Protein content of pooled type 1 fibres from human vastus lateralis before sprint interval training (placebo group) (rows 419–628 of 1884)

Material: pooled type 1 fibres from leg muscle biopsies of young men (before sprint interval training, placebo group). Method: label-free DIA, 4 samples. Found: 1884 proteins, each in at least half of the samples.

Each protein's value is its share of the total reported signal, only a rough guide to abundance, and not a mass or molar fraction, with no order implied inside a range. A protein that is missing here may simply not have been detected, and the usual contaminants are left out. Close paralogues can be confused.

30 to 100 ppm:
- Palmitoyl-protein thioesterase ABHD10, mitochondrial (ABHD10) [Q9NUJ1]
- Putative protein-lysine deacylase ABHD14B (ABHD14B) [Q96IU4]
- Short-chain specific acyl-CoA dehydrogenase, mitochondrial (ACADS) [P16219]
- Cytoplasmic aconitate hydratase (ACO1) [P21399]
- Beta-actin-like protein 2 (ACTBL2) [Q562R1]
- All-trans-retinol dehydrogenase [NAD(+)] ADH1B (ADH1B) [P00325]
- Alcohol dehydrogenase class-3 (ADH5) [P11766]
- Inactive ADP-ribosyltransferase ARH2 (ADPRHL1) [Q8NDY3]
- Adenylosuccinate lyase (ADSL) [P30566]
- Adenosylhomocysteinase (AHCY) [P23526]
- Neuroblast differentiation-associated protein AHNAK (AHNAK) [Q09666]
- Alpha-2-HS-glycoprotein (AHSG) [P02765]
- Aldehyde dehydrogenase, mitochondrial (ALDH2) [P05091]
- Delta-1-pyrroline-5-carboxylate dehydrogenase, mitochondrial (ALDH4A1) [P30038]
- 4-trimethylaminobutyraldehyde dehydrogenase (ALDH9A1) [P49189]
- Annexin A1 (ANXA1) [P04083]
- Annexin A11 (ANXA11) [P50995]
- Annexin A3 (ANXA3) [P12429]
- Acylamino-acid-releasing enzyme (APEH) [P13798]
- Apolipoprotein C-III (APOC3) [P02656]
- MICOS complex subunit MIC26 (APOO) [Q9BUR5]
- MICOS complex subunit MIC27 (APOOL) [Q6UXV4]
- cAMP-regulated phosphoprotein 19 (ARPP19) [P56211]
- Bifunctional purine biosynthesis protein ATIC (ATIC) [P31939]
- Sodium/potassium-transporting ATPase subunit alpha-2 (ATP1A2) [P50993]
- Sodium/potassium-transporting ATPase subunit beta-1 (ATP1B1) [P05026]
- Barrier-to-autointegration factor (BANF1) [O75531]
- Bleomycin hydrolase (BLMH) [Q13867]
- Ester hydrolase C11orf54 (C11orf54) [Q9H0W9]
- Complement component 1 Q subcomponent-binding protein, mitochondrial (C1QBP) [Q07021]
- Complement C3 (C3) [P01024]
- Calcium-binding protein 39 (CAB39) [Q9Y376]
- Voltage-dependent L-type calcium channel subunit alpha-1S (CACNA1S) [Q13698]
- Voltage-dependent calcium channel subunit alpha-2/delta-1 (CACNA2D1) [P54289]
- Voltage-dependent calcium channel gamma-1 subunit (CACNG1) [Q06432]
- Calreticulin (CALR) [P27797]
- Calcium/calmodulin-dependent protein kinase type II subunit alpha (CAMK2A) [Q9UQM7]
- Calnexin (CANX) [P27824]
- Calpain-2 catalytic subunit (CAPN2) [P17655]
- Calpain small subunit 1 (CAPNS1) [P04632]
- Caspase recruitment domain-containing protein 19 (CARD19) [Q96LW7]
- T-complex protein 1 subunit delta (CCT4) [P50991]
- Platelet glycoprotein 4 (CD36) [P16671]
- Cofilin-1 (CFL1) [P23528]
- MICOS complex subunit MIC19 (CHCHD3) [Q9NX63]
- Cold-inducible RNA-binding protein (CIRBP) [Q14011]
- Cardiomyopathy-associated protein 5 (CMYA5) [Q8N3K9]
- Cytochrome c oxidase assembly factor 1 homolog (COA1) [Q9GZY4]
- COP9 signalosome complex subunit 6 (COPS6) [Q7L5N1]
- Carnitine O-palmitoyltransferase 2, mitochondrial (CPT2) [P23786]
- Cytochrome b5 type B (CYB5B) [O43169]
- Decorin (DCN) [P07585]
- D-dopachrome decarboxylase (DDT) [P30046]
- D-glutamate cyclase, mitochondrial (DGLUCY) [Q7Z3D6]
- Protein dispatched homolog 3 (DISP3) [Q9P2K9]
- Dynamin-1-like protein (DNM1L) [O00429]
- 5-hydroxymethyl-dUMP N-hydrolase (DNPH1) [O43598]
- Dystrobrevin alpha (DTNA) [Q9Y4J8]
- Dual specificity protein phosphatase 3 (DUSP3) [P51452]
- Dysferlin (DYSF) [O75923]
- Enoyl-CoA delta isomerase 2 (ECI2) [O75521]
- Elongation factor 1-alpha 1 (EEF1A1/EEF1A1P5) [P68104]
- Elongation factor 1-delta (EEF1D) [P29692]
- Elongation factor 1-gamma (EEF1G) [P26641]
- EH domain-containing protein 2 (EHD2) [Q9NZN4]
- Eukaryotic translation initiation factor 1 (EIF1) [P41567]
- Eukaryotic translation initiation factor 2 subunit 1 (EIF2S1) [P05198]
- Endonuclease domain-containing 1 protein (ENDOD1) [O94919]
- Epoxide hydrolase 1 (EPHX1) [P07099]
- Fibrillin-1 (FBN1) [P35555]
- FH1/FH2 domain-containing protein 1 (FHOD1) [Q9Y613]
- Peptidyl-prolyl cis-trans isomerase FKBP1A (FKBP1A) [P62942]
- Peptidyl-prolyl cis-trans isomerase FKBP5 (FKBP5) [Q13451]
- FUN14 domain-containing protein 2 (FUNDC2) [Q9BWH2]
- Guanidinoacetate N-methyltransferase (GAMT) [Q14353]
- Vitamin D-binding protein (GC) [P02774]
- Glutaredoxin-1 (GLRX) [P35754]
- Glycerol-3-phosphate dehydrogenase 1-like protein (GPD1L) [Q8N335]
- Histone H3.1 (H3C1/H3-3A/H3C15) [P68431]
- Hemoglobin subunit gamma-2 (HBG2) [P69892]
- Hepatoma-derived growth factor (HDGF) [P51858]
- 3-hydroxyisobutyryl-CoA hydrolase, mitochondrial (HIBCH) [Q6NVY1]
- Hexokinase-1 (HK1) [P19367]
- High mobility group protein B1 (HMGB1) [P09429]
- Heterogeneous nuclear ribonucleoproteins A2/B1 (HNRNPA2B1) [P22626]
- Heterogeneous nuclear ribonucleoproteins C1/C2 (HNRNPC) [P07910]
- Heterogeneous nuclear ribonucleoprotein D0 (HNRNPD) [Q14103]
- Heat shock protein beta-3 (HSPB3) [Q12988]
- Heat shock protein beta-8 (HSPB8) [Q9UJY1]
- Isopentenyl-diphosphate delta-isomerase 2 (IDI2) [Q9BXS1]
- Immunoglobulin lambda-like polypeptide 5 (IGLL5) [B9A064]
- Inositol monophosphatase 1 (IMPA1) [P29218]
- Isochorismatase domain-containing protein 1 (ISOC1) [Q96CN7]
- Isochorismatase domain-containing protein 2 (ISOC2) [Q96AB3]
- L-2-hydroxyglutarate dehydrogenase, mitochondrial (L2HGDH) [Q9H9P8]
- Laminin subunit alpha-2 (LAMA2) [P24043]
- Laminin subunit gamma-1 (LAMC1) [P11047]
- Glutathione S-transferase LANCL1 (LANCL1) [O43813]
- Cytosol aminopeptidase (LAP3) [P28838]
- Leucine-rich PPR motif-containing protein, mitochondrial (LRPPRC) [P42704]
- Lumican (LUM) [P51884]
- Lysozyme C (LYZ) [P61626]
- Microtubule-associated protein tau (MAPT) [P10636]
- S-adenosylmethionine synthase isoform type-2 (MAT2A) [P31153]
- NADP-dependent malic enzyme (ME1) [P48163]
- Enoyl-[acyl-carrier-protein] reductase, mitochondrial (MECR) [Q9BV79]
- Moesin (MSN) [P26038]
- Cytochrome c oxidase subunit 1 (MT-CO1) [P00395]
- NADH-ubiquinone oxidoreductase chain 1 (MT-ND1) [P03886]
- NADH-ubiquinone oxidoreductase chain 5 (MT-ND5) [P03915]
- Mitochondrial carrier homolog 2 (MTCH2) [Q9Y6C9]
- Metaxin-2 (MTX2) [O75431]
- Myosin-binding protein C, fast-type (MYBPC2) [Q14324]
- Myosin light polypeptide 6 (MYL6) [P60660]
- Myopalladin (MYPN) [Q86TC9]
- Nascent polypeptide-associated complex subunit alpha, muscle-specific form (NACA) [E9PAV3]
- Alpha-soluble NSF attachment protein (NAPA) [P54920]
- NADH dehydrogenase [ubiquinone] 1 alpha subcomplex subunit 2 (NDUFA2) [O43678]
- NADH dehydrogenase [ubiquinone] 1 alpha subcomplex subunit 6 (NDUFA6) [P56556]
- NADH dehydrogenase [ubiquinone] 1 beta subcomplex subunit 1 (NDUFB1) [O75438]
- NADH dehydrogenase [ubiquinone] 1 subunit C2 (NDUFC2) [O95298]
- NADH dehydrogenase [ubiquinone] iron-sulfur protein 5 (NDUFS5) [O43920]
- NADH dehydrogenase [ubiquinone] iron-sulfur protein 6, mitochondrial (NDUFS6) [O75380]
- Omega-amidase NIT2 (NIT2) [Q9NQR4]
- Nucleophosmin (NPM1) [P06748]
- 5'(3')-deoxyribonucleotidase, cytosolic type (NT5C) [Q8TCD5]
- Cytosolic 5'-nucleotidase 1A (NT5C1A) [Q9BXI3]
- Dynamin-like GTPase OPA1, mitochondrial (OPA1) [O60313]
- Alpha-1-acid glycoprotein 2 (ORM2) [P19652]
- Ubiquitin thioesterase OTUB1 (OTUB1) [Q96FW1]
- Protein disulfide-isomerase (P4HB) [P07237]
- Protein kinase C and casein kinase substrate in neurons protein 3 (PACSIN3) [Q9UKS6]
- Pterin-4-alpha-carbinolamine dehydratase 2 (PCBD2) [Q9H0N5]
- Poly(rC)-binding protein 1 (PCBP1) [Q15365]
- 28 kDa heat- and acid-stable phosphoprotein (PDAP1) [Q13442]
- Programmed cell death protein 5 (PDCD5) [O14737]
- Pyruvate dehydrogenase protein X component, mitochondrial (PDHX) [O00330]
- Protein disulfide-isomerase A3 (PDIA3) [P30101]
- PDZ and LIM domain protein 1 (PDLIM1) [O00151]
- Profilin-1 (PFN1) [P07737]
- Profilin-2 (PFN2) [P35080]
- Phosphoglucomutase-like protein 5 (PGM5) [Q15124]
- Phosphorylase b kinase regulatory subunit alpha, skeletal muscle isoform (PHKA1) [P46020]
- Phosphorylase b kinase gamma catalytic chain, skeletal muscle/heart isoform (PHKG1) [Q16816]
- Peptidyl-prolyl cis-trans isomerase NIMA-interacting 1 (PIN1) [Q13526]
- 1-phosphatidylinositol 4,5-bisphosphate phosphodiesterase delta-4 (PLCD4) [Q9BRC7]
- Perilipin-4 (PLIN4) [Q96Q06]
- Phospholamban (PLN) [P26678]
- POTE ankyrin domain family member I (POTEI) [P0CG38]
- Serine/threonine-protein phosphatase PP1-beta catalytic subunit (PPP1CB) [P62140]
- Serine/threonine-protein phosphatase 2A catalytic subunit alpha isoform (PPP2CA) [P67775]
- cAMP-dependent protein kinase type I-alpha regulatory subunit (PRKAR1A) [P10644]
- Proteasome subunit alpha type-5 (PSMA5) [P28066]
- Proteasome subunit alpha type-6 (PSMA6) [P60900]
- Proteasome subunit alpha type-7 (PSMA7) [O14818]
- Proteasome subunit beta type-1 (PSMB1) [P20618]
- Proteasome subunit beta type-3 (PSMB3) [P49720]
- Proteasome subunit beta type-4 (PSMB4) [P28070]
- Proteasome subunit beta type-5 (PSMB5) [P28074]
- Proteasome subunit beta type-7 (PSMB7) [Q99436]
- 26S proteasome regulatory subunit 4 (PSMC1) [P62191]
- 26S proteasome regulatory subunit 7 (PSMC2) [P35998]
- 26S proteasome regulatory subunit 6A (PSMC3) [P17980]
- 26S proteasome regulatory subunit 6B (PSMC4) [P43686]
- 26S proteasome non-ATPase regulatory subunit 1 (PSMD1) [Q99460]
- Glycogen phosphorylase, liver form (PYGL) [P06737]
- Dihydropteridine reductase (QDPR) [P09417]
- Ras-related protein Rab-10 (RAB10) [P61026]
- Ras-related protein Rab-2A (RAB2A) [P61019]
- Ras-related protein Rab-7a (RAB7A) [P51149]
- Large ribosomal subunit protein uL11 (RPL12) [P30050]
- Large ribosomal subunit protein uL23 (RPL23A) [P62750]
- Large ribosomal subunit protein P2 (RPLP2) [P05387]
- Small ribosomal subunit protein eS10 (RPS10) [P46783]
- Small ribosomal subunit protein eS17 (RPS17) [P08708]
- Small ribosomal subunit protein eS21 (RPS21) [P63220]
- Small ribosomal subunit protein uS3 (RPS3) [P23396]
- Ribosomal protein S6 kinase alpha-3 (RPS6KA3) [P51812]
- Small ribosomal subunit protein uS2 (RPSA) [P08865]
- Protein S100-A4 (S100A4) [P26447]
- Sterol carrier protein 2 (SCP2) [P22307]
- Secernin-2 (SCRN2) [Q96FV2]
- Succinate dehydrogenase [ubiquinone] cytochrome b small subunit, mitochondrial (SDHD) [O14521]
- Antithrombin-III (SERPINC1) [P01008]
- Gamma-sarcoglycan (SGCG) [Q13326]
- S-phase kinase-associated protein 1 (SKP1) [P63208]
- Monocarboxylate transporter 1 (SLC16A1) [P53985]
- Mitochondrial carnitine/acylcarnitine carrier protein (SLC25A20) [O43772]
- ADP/ATP translocase 3 (SLC25A6) [P12236]
- Alpha-1-syntrophin (SNTA1) [Q13424]
- Striated muscle preferentially expressed protein kinase (SPEG) [Q15772]
- Starch-binding domain-containing protein 1 (STBD1) [O95210]
- Stress-induced-phosphoprotein 1 (STIP1) [P31948]
- Synaptopodin (SYNPO) [Q8N3V7]
- Transgelin-2 (TAGLN2) [P37802]
- Telethonin (TCAP) [O15273]
- Transmembrane protein 11, mitochondrial (TMEM11) [P17152]
- Transmembrane protein 205 (TMEM205) [Q6UW68]
- Tripeptidyl-peptidase 1 (TPP1) [O14773]
- Tryptase beta-2 (TPSB2/TPSAB1) [P20231]
- Heat shock protein 75 kDa, mitochondrial (TRAP1) [Q12931]
- Translin (TSN) [Q15631]
- Ubiquitin-like modifier-activating enzyme 1 (UBA1) [P22314]
- Ubiquitin-conjugating enzyme E2 variant 2 (UBE2V2) [Q15819]
- Ubiquitin-protein ligase E3C (UBE3C) [Q15386]
- Ubiquitin carboxyl-terminal hydrolase 5 (USP5) [P45974]
- Vesicle-associated membrane protein-associated protein B/C (VAPB) [O95292]
- Vacuolar protein sorting-associated protein 29 (VPS29) [Q9UBQ0]
- Y-box-binding protein 3 (YBX3) [P16989]
- 14-3-3 protein zeta/delta (YWHAZ) [P63104]